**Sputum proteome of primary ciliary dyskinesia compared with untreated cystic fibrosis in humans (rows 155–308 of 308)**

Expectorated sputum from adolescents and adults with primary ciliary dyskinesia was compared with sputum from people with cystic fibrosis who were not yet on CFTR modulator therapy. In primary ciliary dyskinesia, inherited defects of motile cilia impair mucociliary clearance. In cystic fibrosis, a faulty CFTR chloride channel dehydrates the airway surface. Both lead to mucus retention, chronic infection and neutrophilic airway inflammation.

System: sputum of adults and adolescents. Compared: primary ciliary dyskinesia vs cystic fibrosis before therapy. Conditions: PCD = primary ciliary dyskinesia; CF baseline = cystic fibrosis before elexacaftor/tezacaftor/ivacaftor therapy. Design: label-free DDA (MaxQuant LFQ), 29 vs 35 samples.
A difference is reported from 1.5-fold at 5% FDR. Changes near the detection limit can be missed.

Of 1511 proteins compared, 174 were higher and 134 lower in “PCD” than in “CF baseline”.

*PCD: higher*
gene name	fold change	same direction in	q
IGHV3-74/IGHV3-66/IGHV3-53	2.1x	10/11	0.03
CAPG	2.1x	27/29	3e-07
SIAE	2.1x	23/27	0.002
WFDC2	2.1x	24/29	0.002
FIS1	2.1x	14/15	0.008
TPP1	2x	24/28	0.0001
IGHG3	2x	24/29	0.02
GALNT6	2x	23/24	0.001
RAC1/RAC3	2x	13/15	0.003
AGR3	2x	16/18	0.007
CLIC4	2x	15/18	0.005
CFI	2x	17/23	0.01
SSB	2x	20/22	0.001
TF	2x	24/29	0.005
RPS2	2x	21/25	0.03
TPPP3	2x	24/27	0.004
APEX1	1.9x	28/29	5e-05
PADI4	1.9x	26/29	0.0004
ALDH1A1	1.9x	21/29	0.02
LGALS3BP	1.9x	25/29	0.001
ALB	1.9x	23/29	0.007
MSMB	1.9x	18/24	0.05
MUC5B	1.9x	24/29	0.01
GNG12	1.9x	22/24	0.009
RPL6	1.9x	19/26	0.03
ANP32A	1.9x	22/27	0.0005
IGLV9-49	1.9x	16/19	0.03
CD59	1.9x	25/29	0.0003
SELENBP1	1.9x	20/28	0.03
IGHV3-30-5/IGHV3-30	1.9x	26/29	0.002
COTL1	1.9x	25/29	4e-05
MYL12A/MYL12B/MYL9	1.9x	27/29	2e-05
PLS1	1.8x	17/21	0.02
RPL15	1.8x	18/18	0.01
KRT18	1.8x	19/24	0.02
GSN	1.8x	27/29	7e-07
TAGLN2	1.8x	26/29	0.001
LTF	1.8x	27/29	9e-05
PSAP	1.8x	27/29	0.0007
GNA11	1.8x	24/28	0.003
EFHD2	1.8x	25/29	2e-05
CANT1	1.8x	12/15	0.02
CNDP2	1.8x	21/29	0.007
CORO1C	1.8x	28/29	0.0001
LGALS1	1.7x	19/26	0.03
C1QC	1.7x	16/17	0.03
C3	1.7x	25/29	0.003
LRG1	1.7x	23/29	0.004
CYB5R3	1.7x	25/29	0.0002
SLC44A4	1.7x	26/29	0.02
BCAP31	1.7x	22/27	0.02
MACROH2A1	1.7x	28/29	8e-05
CD55	1.7x	24/28	0.002
CTSZ	1.7x	24/29	0.0009
TPM4	1.7x	21/27	0.04
PYCARD	1.7x	26/29	0.0007
ASAH1	1.7x	27/29	5e-06
IGLV3-19	1.7x	26/29	0.005
NCL	1.7x	19/27	0.04
TPM3	1.7x	25/29	0.002
EZR	1.7x	24/29	0.004
IGLC2/IGLC3	1.7x	25/29	0.005
ALPL	1.7x	21/28	0.01
FKBP1A	1.7x	20/22	0.01
IGLV3-9	1.7x	25/29	0.05
GLOD4	1.7x	24/28	0.0003
IGHV3-72	1.7x	21/26	0.03
VAPA	1.7x	19/22	0.03
TUBA1A/TUBA3D/TUBA3C/…	1.6x	21/28	0.04
RPS19	1.6x	17/22	0.03
IGKV3-15	1.6x	21/26	0.03
DSTN	1.6x	19/27	0.04
MDH1	1.6x	26/29	8e-05
LMNB2	1.6x	22/25	0.007
TYMP	1.6x	26/29	0.0007
MYH9	1.6x	28/29	3e-06
CPT1A	1.6x	15/15	0.009
HNRNPD	1.6x	24/29	0.008
SNRPD1	1.6x	17/24	0.03
SLC6A14	1.6x	14/16	0.02
PTMA	1.6x	26/29	0.0003
ACOT9	1.6x	12/13	0.05
YWHAE	1.6x	23/29	0.002
PSMD2	1.6x	22/27	0.03
HLA-A	1.6x	18/24	0.006
RUVBL1	1.6x	22/29	0.004
VIM	1.6x	27/29	5e-06
RAD23B	1.6x	14/16	0.03
IGLV1-47	1.6x	21/28	0.02
ATP6V1C1	1.6x	12/15	0.01
TIMP1	1.6x	23/29	0.05
MSN	1.6x	25/29	2e-05
RTN4	1.5x	21/29	0.02
CIB1	1.5x	23/29	0.02
NT5C2	1.5x	22/26	0.02
SET/SETSIP	1.5x	22/26	0.009
IGLL5/IGLC1	1.5x	24/29	0.05

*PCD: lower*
symbol	fold change	same direction in	q
LSM8	1.7x	17/20	0.003
PLCG2	1.7x	18/23	0.03
GCA	1.7x	24/29	0.007
IMPA1	1.7x	15/18	0.004
CYBA	1.7x	22/28	0.01
ARRB2	1.7x	25/29	0.001
RAB31	1.7x	15/21	0.03
DLD	1.7x	25/29	0.0001
CEACAM6	1.7x	23/29	0.02
RAB44	1.7x	11/13	0.02
S100P	1.7x	22/29	0.01
GGH	1.7x	21/27	0.01
FERMT3	1.7x	23/29	0.002
AGTRAP	1.7x	12/13	0.02
DOCK8	1.6x	21/24	0.02
VDAC3	1.6x	21/28	0.006
SDCBP	1.6x	21/29	0.01
SLC44A2	1.6x	23/29	0.01
ATG3	1.6x	13/15	0.05
RASSF2	1.6x	17/22	0.01
CPNE3	1.6x	21/29	0.002
PLEKHO2	1.6x	16/21	0.01
STK10	1.6x	20/24	0.007
ANXA3	1.6x	22/29	0.03
ANXA11	1.6x	24/29	0.003
MME	1.6x	19/25	0.02
HNRNPM	1.6x	22/26	0.02
H6PD	1.6x	19/23	0.002
PARVG	1.6x	18/23	0.004
HP	1.6x	23/29	0.03
S100A8	1.6x	22/29	0.002
IDH2	1.6x	25/29	0.001
PSMA3	1.6x	22/28	0.001
SERPINA1	1.6x	21/29	0.01
ATP5F1D	1.6x	17/20	0.004
NIPSNAP3A	1.6x	22/25	0.03
CORO7	1.6x	22/29	0.01
SLC16A3	1.6x	17/20	0.005
TICAM2/TMED7	1.6x	17/20	0.007
STOM	1.6x	22/29	0.01
SERPINB8	1.6x	20/23	0.007
OXSR1	1.6x	17/21	0.02
PSMB4	1.6x	22/28	0.004
DNM2	1.5x	22/29	0.02
ACADM	1.5x	21/25	0.03
MICAL1	1.5x	18/21	0.03
S100A9	1.5x	21/29	0.005
SYNGR2	1.5x	14/17	0.01
CD63	1.5x	22/29	0.01
SQOR	1.5x	24/29	0.002
FLII	1.5x	24/28	0.03
GYG1	1.5x	21/29	0.009
RAB32	1.5x	18/22	0.009
RPIA	1.5x	15/18	0.02
COX5B	1.5x	16/21	0.009
RPS6KA1	1.5x	21/25	0.01
TSN	1.5x	21/29	0.02